# Bacteroides thetaiotaomicron rnfB (Ion-translocating oxidoreductase complex subunit B)

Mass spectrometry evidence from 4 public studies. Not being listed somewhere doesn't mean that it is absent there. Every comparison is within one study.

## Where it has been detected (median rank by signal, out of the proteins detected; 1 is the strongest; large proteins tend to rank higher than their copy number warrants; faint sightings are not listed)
* cultured cells (Bacteroides thetaiotaomicron with Agathobacter rectalis)  rank 870 of 2000 (1 study)
* cultured cells  rank 1000 of 2100 (2 studies, 760 to 1300)

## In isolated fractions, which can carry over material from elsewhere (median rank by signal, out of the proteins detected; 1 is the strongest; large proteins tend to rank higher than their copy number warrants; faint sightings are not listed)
* cultured cells, membranes  rank 470 of 3200 (1 study)

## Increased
* Bacteroides thetaiotaomicron VPI-5482 cultures in minimal medium | mucin vs glucose as sole carbon source | 6.2× (n=3)
* Bacteroides thetaiotaomicron VPI-5482 cultures in minimal medium | soy protein vs glucose as sole carbon source | 5.8× (n=3)